CD81 – CD81 antigen in Bos taurus

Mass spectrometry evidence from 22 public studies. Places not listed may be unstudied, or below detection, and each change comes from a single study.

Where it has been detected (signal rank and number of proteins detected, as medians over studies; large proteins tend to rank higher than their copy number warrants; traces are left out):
- kefir (microbial community with Bos taurus) | rank 120 of 390 (1 study)
- blood serum | rank 130 of 400 (1 study)
- milk | rank 120 of 270 (2 studies, 71 to 180)
- 8-12 cell embryo | rank 350 of 1600 (1 study)
- milk somatic cells | rank 360 of 1500 (1 study)
- sour cream (microbial community with Bos taurus) | rank 190 of 400 (1 study)
- 4-6 cell embryo | rank 420 of 1600 (1 study)
- embryo | rank 430 of 1700 (1 study)
- submandibular gland | rank 630 of 3100 (1 study)
- cottage cheese (microbial community with Bos taurus) | rank 340 of 700 (1 study)
- yogurt (microbial community with Bos taurus) | rank 320 of 580 (1 study)
- corpus luteum | rank 640 of 1700 (1 study)
- blastocyst | rank 710 of 2200 (2 studies, 500 to 930)
- testis | rank 1300 of 4400 (1 study)
- cerebral cortex | rank 710 of 1200 (1 study)
- Brie cheese (microbial community with Bos taurus) | rank 770 of 1400 (1 study)
- cumulus cells | rank 1100 of 2100 (1 study)
- kidney | rank 1900 of 5200 (1 study)
- granulosa cells | rank 1800 of 4100 (1 study)
- arcuate nucleus | rank 1900 of 4300 (1 study)
- anterior pituitary | rank 2200 of 3800 (1 study)

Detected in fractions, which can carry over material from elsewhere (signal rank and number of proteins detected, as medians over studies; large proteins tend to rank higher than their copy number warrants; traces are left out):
- milk, extracellular vesicles | rank 12 of 500 (1 study)
- infant formula, extracellular vesicles | rank 57 of 480 (1 study)
- fetal bovine serum, small extracellular vesicles | rank 150 of 800 (1 study)
- rod outer segments, membranes | rank 350 of 2900 (1 study)
- seminal plasma, extracellular vesicles | rank 290 of 1800 (1 study)
- BL20 cells, extracellular vesicles (Bos taurus with Theileria annulata) | rank 200 of 810 (1 study)
- heart, mitochondria | rank 490 of 3500 (1 study)

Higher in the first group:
- pregnancy month >7 vs month 1-2 — corpus luteum of German Fleckvieh dairy cows — 2.1x (n=8)

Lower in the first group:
- heat inactivation after EV depletion vs no heat inactivation — small extracellular vesicles isolated by ultracentrifugation from foetal bovine serum — 3.1x (n=3)